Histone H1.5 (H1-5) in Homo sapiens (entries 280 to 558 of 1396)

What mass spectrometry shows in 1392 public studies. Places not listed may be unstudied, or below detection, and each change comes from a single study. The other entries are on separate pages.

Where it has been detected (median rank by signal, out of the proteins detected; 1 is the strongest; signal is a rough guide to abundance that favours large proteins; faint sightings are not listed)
- UT-7 cells — rank 130 of 5900 (1 study)
- RD cells — rank 150 of 7700 (2 studies, 29 to 270)
- HGEK-16 gingival keratinocytes (Homo sapiens with Aggregatibacter aphrophilus) — rank 97 of 3300 (1 study)
- SW480 and SW620 cells — rank 100 of 3700 (1 study)
- cholangiocytes — rank 150 of 7500 (1 study)
- intervertebral disc (Homo sapiens with Mycobacterium tuberculosis) — rank 63 of 1400 (1 study)
- SW620 cells — rank 120 of 5000 (6 studies, 4 to 1100)
- proximal colon — rank 67 of 1600 (1 study)
- gastric tumor tissue immune cells — rank 69 of 1600 (1 study)
- Huh-7 Lunet cells — rank 90 of 2700 (1 study)
- WM239A cells — rank 150 of 7200 (1 study)
- microglia — rank 150 of 7200 (1 study)
- placental villi — rank 100 of 3200 (1 study)
- epidermal keratinocytes — rank 100 of 3400 (2 studies, 27 to 180)
- A673 cells — rank 140 of 5900 (2 studies, 54 to 220)
- Kasumi-1 cells — rank 120 of 4500 (3 studies, 17 to 1300)
- esophageal epithelium — rank 89 of 2500 (1 study)
- AGS cells — rank 130 of 5300 (3 studies, 110 to 130)
- colon — rank 110 of 3500 (10 studies, middle half 83 to 190)
- ALL-SIL cells — rank 100 of 3300 (1 study)
- OPM-2 cells — rank 160 of 8100 (1 study)
- iPSC-derived neural stem cells (Homo sapiens with Zika virus) — rank 71 of 1500 (1 study)
- neuroblastoma cells — rank 73 of 1600 (3 studies, 9 to 130)
- SK-MEL-28 cells — rank 150 of 7000 (2 studies, 51 to 260)
- NB4 cells — rank 130 of 4900 (2 studies, 61 to 200)
- oral squamous cell carcinoma tissue — rank 77 of 1700 (1 study)
- Ramos cells — rank 130 of 4500 (5 studies, 12 to 740)
- DLD-1 cells — rank 130 of 4600 (7 studies, 37 to 1600)
- RMG-1 cells — rank 95 of 2500 (1 study)
- 451Lu cells — rank 120 of 4000 (1 study)
- MDA-MB-468 cells — rank 140 of 5600 (5 studies, 29 to 830)
- ileum — rank 120 of 3500 (1 study)
- pancreatic duct-like organoids — rank 130 of 4200 (1 study)
- pericytes — rank 160 of 6500 (1 study)
- intestine — rank 96 of 2400 (2 studies, 36 to 160)
- limbal epithelial stem cells — rank 130 of 4100 (1 study)
- terminal ileum — rank 77 of 1500 (1 study)
- cortical plate — rank 100 of 2600 (1 study)
- HGEK-16 gingival keratinocytes (Homo sapiens with Aggregatibacter actinomycetemcomitans) — rank 120 of 3300 (1 study)
- olfactory neuroepithelial cells — rank 110 of 2900 (1 study)
- A2780 cells — rank 160 of 6100 (4 studies, 15 to 480)
- subplate — rank 60 of 830 (1 study)
- SCC-25 cells — rank 120 of 3300 (1 study)
- heart — rank 120 of 3500 (4 studies, 68 to 1100)
- iPSC-derived neural stem cells — rank 81 of 1500 (1 study)
- MIA PaCa-2 cells — rank 150 of 5200 (12 studies, middle half 100 to 410)
- iPSC-derived cardiomyocytes — rank 120 of 3300 (7 studies, 3 to 710)
- U1 cells (Homo sapiens with Human immunodeficiency virus 1) — rank 170 of 6400 (1 study)
- HaCaT cells — rank 100 of 2300 (10 studies, middle half 49 to 260)
- KMS-34 cells — rank 140 of 4700 (1 study)
- kidney tubules — rank 150 of 5000 (1 study)
- WM989-A6-G3 cells — rank 36 of 280 (1 study)
- THP-1 macrophages — rank 140 of 4000 (10 studies, middle half 82 to 170)
- umbilical vein endothelial cells — rank 140 of 4100 (6 studies, 24 to 300)
- ovarian carcinoma — rank 140 of 4400 (1 study)
- iPSC-derived astrocytes (Homo sapiens with JC polyomavirus) — rank 190 of 7600 (1 study)
- HFE cells — rank 90 of 1700 (1 study)
- embryo — rank 77 of 1200 (1 study)
- LX-2 cells — rank 190 of 7300 (2 studies, 170 to 210)
- intestinal organoid monolayers (Homo sapiens with microbial community) — rank 180 of 6300 (1 study)
- uterine fluid — rank 110 of 2400 (1 study)
- H1688 cells — rank 100 of 2200 (1 study)
- U-937 cells — rank 160 of 4900 (7 studies, 35 to 380)
- SiHa cells (Homo sapiens with Human papillomavirus type 16) — rank 140 of 3900 (1 study)
- Ewing sarcoma xenograft tumors (Homo sapiens with Mus musculus) — rank 170 of 5600 (1 study)
- K562 cells — rank 180 of 6000 (18 studies, middle half 92 to 720)
- melanoma — rank 200 of 7300 (3 studies, 81 to 2600)
- SCC13 cells — rank 150 of 4400 (1 study)
- 1BR3-hTERT cells — rank 200 of 7400 (1 study)
- MCF7 cells — rank 150 of 4000 (38 studies, middle half 63 to 330)
- lung — rank 130 of 2900 (8 studies, middle half 77 to 250)
- lung tumor — rank 160 of 4700 (5 studies, 11 to 2000)
- colorectal tumor — rank 150 of 4000 (5 studies, 32 to 540)
- dermal microvascular endothelial cells — rank 190 of 6700 (2 studies, 62 to 320)
- dermal fibroblasts — rank 170 of 5300 (10 studies, middle half 94 to 290)
- blastocyst — rank 180 of 5800 (1 study)
- glioma stem cells — rank 200 of 7000 (3 studies, 24 to 260)
- WM-266-4 cells — rank 120 of 2500 (1 study)
- cancer-associated fibroblasts — rank 200 of 6700 (2 studies, 50 to 340)
- proximal tubular epithelial cells — rank 190 of 6400 (1 study)
- UMRC-2 cells — rank 120 of 2400 (1 study)
- BEAS-2B cells — rank 120 of 2500 (3 studies, 26 to 140)
- tumor — rank 200 of 6200 (1 study)
- MOLM-13 cells — rank 170 of 4800 (4 studies, 17 to 390)
- monocyte-derived dendritic cells — rank 110 of 2100 (1 study)
- HUVEC — rank 200 of 6300 (6 studies, 23 to 950)
- dental pulp stem cells — rank 160 of 4400 (1 study)
- HPNE cells — rank 180 of 4900 (1 study)
- iPSC-derived neural stem cells (Homo sapiens with Dengue virus) — rank 97 of 1500 (1 study)
- astrocytes — rank 160 of 4000 (3 studies, 69 to 330)
- high-grade glioma — rank 150 of 3500 (2 studies, 97 to 200)
- EBC-1 cells — rank 180 of 5000 (2 studies, 56 to 300)
- LS180 cells — rank 270 of 11000 (1 study)
- lung adenocarcinoma cells — rank 200 of 5600 (3 studies, 85 to 360)
- IMR-32 cells — rank 150 of 3200 (1 study)
- NUGC cells — rank 120 of 2200 (1 study)
- maternal-fetal contact region — rank 92 of 1200 (1 study)
- 2102Ep cells — rank 150 of 3200 (1 study)
- iPSC-derived midbrain dopaminergic neurons — rank 220 of 6800 (2 studies, 10 to 430)
- B-ALL cells — rank 120 of 1800 (1 study)
- BJ-5ta cells — rank 220 of 6400 (1 study)
- synovial fibroblasts — rank 170 of 4100 (2 studies, 89 to 260)
- RPTEC/TERT1 cells — rank 160 of 3300 (2 studies, 130 to 180)
- pancreatic ductal adenocarcinoma cells — rank 100 of 1400 (1 study)
- WaGa cells (Homo sapiens with Merkel cell polyomavirus) — rank 180 of 4200 (1 study)
- T47D cells — rank 180 of 4300 (8 studies, middle half 63 to 590)
- SK-OV-3 cells — rank 160 of 3400 (6 studies, 41 to 1300)
- HBEC3-KT cells — rank 190 of 4600 (1 study)
- KARPAS-45 cells — rank 160 of 3400 (1 study)
- dermal interstitial fluid — rank 100 of 1300 (1 study)
- GAMG cells — rank 240 of 7000 (2 studies, 110 to 370)
- HFF-1 cells — rank 200 of 4700 (4 studies, 49 to 1100)
- NCI-H1975 cells — rank 220 of 5500 (2 studies, 30 to 410)
- HUVEC-CS cells — rank 230 of 5900 (1 study)
- H226 cells — rank 170 of 3100 (1 study)
- gingiva — rank 110 of 1400 (1 study)
- KM12L4a cells — rank 230 of 5600 (1 study)
- hair shaft — rank 63 of 440 (3 studies, 56 to 95)
- small intestine epithelium — rank 90 of 890 (1 study)
- breast tumor — rank 170 of 3200 (9 studies, middle half 82 to 280)
- Calu-3 cells (Homo sapiens with Severe acute respiratory syndrome coronavirus 2) — rank 260 of 7400 (4 studies, 46 to 880)
- cancer cell lines — rank 260 of 6900 (2 studies, 140 to 370)
- MCF7 and T47D cells — rank 260 of 7400 (1 study)
- iPSC-derived microglia — rank 210 of 4800 (4 studies, 180 to 450)
- honeycomb cyst airway — rank 180 of 3500 (1 study)
- TEX cells — rank 260 of 6800 (1 study)
- breast cell lines — rank 150 of 2300 (1 study)
- tonsil — rank 190 of 3600 (2 studies, 27 to 350)
- skin dermal-epidermal junction — rank 95 of 920 (1 study)
- HaCaT cells (Homo sapiens with Human alphaherpesvirus 1) — rank 240 of 5800 (1 study)
- intervertebral disc — rank 120 of 1400 (1 study)
- pancreatic β-like cell spheroids — rank 160 of 2400 (1 study)
- fibroblasts (Homo sapiens with Human betaherpesvirus 5) — rank 270 of 6900 (1 study)
- epithelium overlying fibroblastic foci — rank 160 of 2500 (1 study)
- nasal epithelium ALI culture (Homo sapiens with Severe acute respiratory syndrome coronavirus 2) — rank 210 of 4300 (1 study)
- spinal cord — rank 93 of 820 (1 study)
- pancreatic tumor — rank 280 of 7600 (3 studies, 210 to 290)
- iPSC-derived astrocytes — rank 270 of 6800 (4 studies, 63 to 1000)
- 3D bone model — rank 190 of 3300 (1 study)
- luminal progenitor cells — rank 260 of 5800 (1 study)
- nasal epithelium ALI culture — rank 220 of 4300 (1 study)
- granulosa cells — rank 220 of 4000 (4 studies, 20 to 980)
- HFF-1 cells (Homo sapiens with Human betaherpesvirus 5) — rank 240 of 5100 (1 study)
- SQ20B cells — rank 200 of 3200 (1 study)
- differentiated neural progenitor cells — rank 260 of 5900 (1 study)
- cytotrophoblast progenitor cells — rank 190 of 2900 (1 study)
- Ewing sarcoma cells — rank 300 of 7300 (1 study)
- dermal lymphatic endothelial cells — rank 240 of 4600 (1 study)
- colon organoids — rank 260 of 5400 (2 studies, 33 to 500)
- leukocytes — rank 110 of 880 (1 study)
- gingival epithelial cells — rank 120 of 1100 (1 study)
- cultured cancer cells — rank 330 of 8300 (1 study)
- HL-60 cells — rank 230 of 3800 (5 studies, 35 to 1800)
- H4 cells — rank 260 of 5100 (1 study)
- U-87 MG cells — rank 270 of 5200 (4 studies, 32 to 600)
- thyroid gland — rank 240 of 4000 (3 studies, 180 to 860)
- Panc-1 cells — rank 270 of 5300 (9 studies, middle half 54 to 390)
- HepG2 cells — rank 300 of 6400 (18 studies, middle half 160 to 620)
- HSMM-C3 cells — rank 240 of 4100 (1 study)
- JJN-3 cells — rank 350 of 8400 (1 study)
- MKN cells — rank 180 of 2200 (1 study)
- glioblastoma — rank 180 of 2300 (5 studies, 150 to 420)
- DU145 cells — rank 310 of 6200 (2 studies, 200 to 410)
- Caco-2 cells (Homo sapiens with Severe acute respiratory syndrome coronavirus 2) — rank 280 of 5100 (4 studies, 52 to 470)
- SK-N-SH cells (Homo sapiens with Severe acute respiratory syndrome coronavirus 2) — rank 270 of 4600 (1 study)
- C-28/I2 cells — rank 240 of 3800 (1 study)
- articular cartilage — rank 240 of 3800 (2 studies, 220 to 270)
- stem cell-derived cardiomyocyte aggregates — rank 250 of 4000 (1 study)
- Huh7 cells (Homo sapiens with Severe acute respiratory syndrome coronavirus 2) — rank 310 of 5900 (2 studies, 130 to 480)
- MKL-1 cells (Homo sapiens with Merkel cell polyomavirus) — rank 250 of 3900 (1 study)
- iPSC-derived endothelial cells — rank 330 of 6700 (1 study)
- bile duct — rank 210 of 2800 (2 studies, 88 to 330)
- SKOV3-IP1 cells — rank 320 of 6300 (1 study)
- MelJuso cells — rank 240 of 3400 (1 study)
- rectal cancer — rank 260 of 4000 (1 study)
- pancreatic stellate cells — rank 210 of 2600 (2 studies, 190 to 220)
- iPS cells — rank 240 of 3400 (5 studies, 22 to 490)
- sonicate fluid — rank 180 of 1900 (2 studies, 140 to 210)
- lung microvascular endothelial cells — rank 280 of 4600 (1 study)
- MM.1S cells — rank 310 of 5600 (8 studies, middle half 110 to 870)
- Caco-2 cells — rank 280 of 4500 (7 studies, 58 to 890)
- drain fluid — rank 160 of 1500 (1 study)
- SU-DIPGXIII cells — rank 210 of 2600 (1 study)
- HK-2 cells (Homo sapiens with Severe acute respiratory syndrome coronavirus 2) — rank 280 of 4300 (1 study)
- pancreatic ductal adenocarcinoma xenograft (Homo sapiens with Mus musculus) — rank 220 of 2800 (1 study)
- U251 cells — rank 310 of 5400 (3 studies, 14 to 460)
- fibroblastic foci — rank 190 of 2000 (2 studies, 190 to 200)
- H9 embryonic stem cells — rank 290 of 4600 (1 study)
- HFFF-TERT fibroblasts (Homo sapiens with Vaccinia virus) — rank 360 of 6900 (2 studies, 270 to 450)
- AC16 cells (Homo sapiens with Severe acute respiratory syndrome coronavirus 2) — rank 280 of 4400 (1 study)
- OE33 cells — rank 290 of 4600 (2 studies, 180 to 400)
- N/TERT keratinocytes — rank 300 of 4700 (1 study)
- MOLT-4 cells — rank 330 of 5600 (2 studies, 17 to 640)
- brain microvascular endothelial cells — rank 320 of 5300 (3 studies, 31 to 460)
- NCI-H1650 cells — rank 260 of 3300 (1 study)
- prostate tumor orthograft (Homo sapiens with Mus musculus) — rank 240 of 3000 (1 study)
- adipose-derived stem cells — rank 250 of 3100 (1 study)
- olfactory mucosa — rank 260 of 3300 (1 study)
- carotid atherosclerotic plaque — rank 300 of 4400 (1 study)
- pancreas — rank 270 of 3600 (6 studies, 120 to 3100)
- BT-20 cells — rank 360 of 6000 (2 studies, 320 to 400)
- skin fibroblasts — rank 290 of 3900 (10 studies, middle half 110 to 440)
- bone marrow mesenchymal stromal cells — rank 330 of 4800 (2 studies, 310 to 340)
- BxPC-3 cells — rank 270 of 3300 (3 studies, 270 to 1600)
- cardiac organoids — rank 330 of 5000 (2 studies, 22 to 640)
- LN-229 cells — rank 160 of 1100 (1 study)
- iPSC-derived cortical neurons — rank 350 of 5500 (2 studies, 9 to 690)
- BT-549 cells — rank 370 of 5900 (4 studies, 59 to 1000)
- MSTO-211H spheroids — rank 91 of 360 (1 study)
- trophectoderm stem cells — rank 260 of 3000 (1 study)
- trophoblast stem cells — rank 350 of 5200 (2 studies, 53 to 640)
- MRC-5 cells — rank 290 of 3500 (3 studies, 130 to 600)
- ABC-1 cells — rank 280 of 3300 (1 study)
- HCC827 cells — rank 330 of 4500 (2 studies, 100 to 550)
- skin organoid epidermis — rank 410 of 7100 (1 study)
- A549 cells (Homo sapiens with Influenza A virus) — rank 410 of 7100 (4 studies, 55 to 770)
- HFFF-TERT fibroblasts — rank 410 of 6900 (2 studies, 340 to 480)
- brown adipocytes — rank 270 of 3100 (1 study)
- cortex-derived Silk-Ovarioids — rank 120 of 580 (1 study)
- metastatic tumor — rank 230 of 2100 (1 study)
- medulla-derived Silk-Ovarioids — rank 120 of 580 (1 study)
- Huh1 cells — rank 390 of 5900 (2 studies, 46 to 720)
- THP-1 macrophages (Homo sapiens with Vaccinia virus) — rank 430 of 7200 (1 study)
- A375 cells — rank 380 of 5600 (16 studies, middle half 82 to 870)
- brain — rank 370 of 5100 (3 studies, 340 to 700)
- skin — rank 260 of 2400 (14 studies, middle half 140 to 610)
- OKF6/TERT1 cells — rank 340 of 4100 (1 study)
- bone marrow — rank 320 of 3800 (2 studies, 8 to 640)
- T24 cells — rank 400 of 5700 (3 studies, 8 to 510)
- OCI-Ly1 cells — rank 480 of 7900 (1 study)
- exocrine pancreas parenchyma — rank 260 of 2500 (1 study)
- iPSC-derived retinal pigment epithelium — rank 460 of 7600 (1 study)
- PeTa cells — rank 330 of 3700 (1 study)
- aortic valve — rank 330 of 3800 (1 study)
- esophagus — rank 280 of 2800 (6 studies, 30 to 1000)
- ocular surface — rank 220 of 1600 (1 study)
- OSU-CLL cells — rank 160 of 840 (1 study)
- bone marrow plasma cells — rank 390 of 4900 (2 studies, 300 to 470)
- colon submucosa/wall — rank 310 of 3000 (1 study)
- AML cells — rank 430 of 5800 (4 studies, 5 to 1100)
- Huh7 cells (Homo sapiens with Dengue virus) — rank 240 of 1800 (1 study)
- foreskin fibroblasts — rank 310 of 3000 (3 studies, 170 to 380)
- QH cells — rank 330 of 3500 (1 study)
- chorionic villi — rank 190 of 1100 (2 studies, 160 to 230)
- coronary artery endothelial cells — rank 390 of 4700 (3 studies, 48 to 620)
- cultured breast cell line — rank 480 of 6900 (1 study)
- EA.hy926 cells — rank 510 of 7900 (2 studies, 66 to 960)
- chronic lymphocytic leukemia cells — rank 370 of 4000 (2 studies, 8 to 730)
- H4 neuroglioma cells — rank 340 of 3500 (1 study)
- bronchoalveolar lavage fluid — rank 260 of 2000 (3 studies, 62 to 320)
- hCMEC/D3 cells — rank 440 of 5500 (2 studies, 22 to 860)
- lung airway cells — rank 230 of 1500 (1 study)
- WPMY-1 cells — rank 330 of 3100 (1 study)
- NT2-D1 cells — rank 420 of 4800 (1 study)
- mesenchymal stem cells — rank 420 of 4800 (4 studies, 94 to 770)
- intestinal epithelial cell monolayers — rank 450 of 5500 (1 study)
- urinary bladder — rank 410 of 4600 (1 study)
- NCI-H838 cells — rank 340 of 3100 (1 study)
- placenta barrier model — rank 520 of 7000 (1 study)
- cardiac fibroblasts — rank 350 of 3200 (2 studies, 280 to 420)
- skull — rank 400 of 4200 (2 studies, 86 to 720)
- NT2 cells — rank 480 of 6100 (2 studies, 7 to 960)
- tumor-associated macrophages — rank 420 of 4700 (2 studies, 300 to 550)
- hepatic stellate cells — rank 500 of 6400 (1 study)
- SUIT-2.028 cells — rank 260 of 1700 (1 study)
- gingival crevicular fluid — rank 190 of 880 (1 study)
- buccal epithelial cells — rank 130 of 440 (1 study)
- iPSC-derived macrophages — rank 420 of 4500 (4 studies, 35 to 1600)
- kidney tubular epithelial cells — rank 600 of 9200 (1 study)
- lung alveoli — rank 260 of 1700 (1 study)
- MRC-5 cells (Homo sapiens with Simian adenovirus Y25 with Severe acute respiratory syndrome coronavirus 2) — rank 490 of 5900 (1 study)
- upper respiratory tract swabs (Homo sapiens with Severe acute respiratory syndrome coronavirus 2) — rank 220 of 1200 (1 study)
- intestinal organoids — rank 220 of 1200 (2 studies, 180 to 270)
- BPH1 cells — rank 260 of 1600 (1 study)
- PANC-1 and stellate cell co-culture — rank 300 of 2200 (1 study)
- pancreatic stroma — rank 290 of 2000 (1 study)
- bronchoalveolar lavage fluid (Homo sapiens with Severe acute respiratory syndrome coronavirus 2) — rank 180 of 720 (1 study)
- A549 cells — rank 530 of 6200 (26 studies, middle half 250 to 820)
- H292 cells — rank 270 of 1700 (1 study)